Title: Arabidopsis thaliana SBE2.1, 1,4-alpha-glucan-branching enzyme 2-1, chloroplastic/amyloplastic

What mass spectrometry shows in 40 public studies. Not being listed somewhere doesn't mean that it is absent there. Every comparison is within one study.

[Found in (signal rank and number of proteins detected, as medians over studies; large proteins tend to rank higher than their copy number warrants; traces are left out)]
leaf epidermis (Arabidopsis thaliana with Fusarium graminearum) | rank 1000 of 3600 (1 study)
leaf | rank 1000 of 2900 (8 studies, middle half 580 to 1400)
rosette | rank 1500 of 4000 (2 studies, 1000 to 2100)
leaf epidermis | rank 1500 of 3700 (1 study)
shoot | rank 1800 of 4400 (5 studies, 1300 to 4000)
cell suspension culture | rank 1900 of 4800 (1 study)
cultured cells | rank 2100 of 5100 (2 studies, 1600 to 2500)
seedling | rank 2100 of 4700 (11 studies, middle half 1700 to 2400)
seed | rank 2800 of 7800 (1 study)
whole plant | rank 2600 of 4800 (4 studies, 1200 to 5000)
root | rank 4000 of 6400 (2 studies, 2600 to 5500)

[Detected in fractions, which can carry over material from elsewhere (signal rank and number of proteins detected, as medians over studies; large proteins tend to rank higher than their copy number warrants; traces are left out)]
seedling-fungus co-culture, culture medium (Arabidopsis thaliana with Trichoderma harzianum) | rank 140 of 560 (1 study)
leaf, chloroplasts | rank 230 of 1400 (1 study)

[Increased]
72 h white light vs 0 h (etiolated) [whole seedlings of Arabidopsis thaliana Col-0 grown 3 days in the dark]: 3.5× (n=3)
96 h white light vs 0 h (etiolated) [whole seedlings of Arabidopsis thaliana Col-0 grown 3 days in the dark]: 3.6× (n=3)

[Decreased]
phosphate vs phosphate-starved [Arabidopsis thaliana suspension cell cultures]: 1.6× (n=4)
amiNAA10 knockdown vs wild type [leaves of Arabidopsis thaliana]: 1.7× (n=3)
pNHP2 line vs wild type [leaves of 28-day-old Arabidopsis thaliana plants]: 2.3× (n=3)
Cvi-0 vs Col-0, imbibed seeds, monosomal fraction [seeds of Arabidopsis thaliana accession Cvi-0 vs seeds of Arabidopsis thaliana accession Col-0]: 1.9× (n=3)
gun1-101 clpc1 double mutant (20 days) vs wild type (11 days) [seedlings of Arabidopsis thaliana Col-0]: 2× (n=3)
var1-1 mutant vs wild type, under cold stress at 12 °C [whole Arabidopsis thaliana plants]: 2.6× (n=3)
carbon starvation vs control with carbon, in atg5 knockout [Arabidopsis thaliana plants]: 1.6× (n=4)
nitrogen starvation vs control with nitrogen, in atg5 knockout [Arabidopsis thaliana plants]: 1.8× (n=4)
carbon starvation vs control with carbon, in atg7 knockout [Arabidopsis thaliana plants]: 2.2× (n=4)
nitrogen starvation vs control with nitrogen, in atg7 knockout [Arabidopsis thaliana plants]: 2× (n=4)

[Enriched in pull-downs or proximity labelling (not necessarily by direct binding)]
K48-linked tetraubiquitin pull-down vs monoubiquitin [pull-downs from leaves of four-week-old Arabidopsis thaliana plants 24 h after inoculation with Pseudomonas syringae pv. maculicola ES4326]: 3.7× (n=3)
M1-linked tetraubiquitin pull-down vs monoubiquitin [pull-downs from leaves of four-week-old Arabidopsis thaliana plants 24 h after inoculation with Pseudomonas syringae pv. maculicola ES4326]: 5.1× (n=3)
M1-linked tetraubiquitin pull-down vs monoubiquitin [pull-downs from leaves of four-week-old Arabidopsis thaliana plants 24 h after spraying with 0.5 mM salicylic acid]: quantified only in M1 chains (n=3)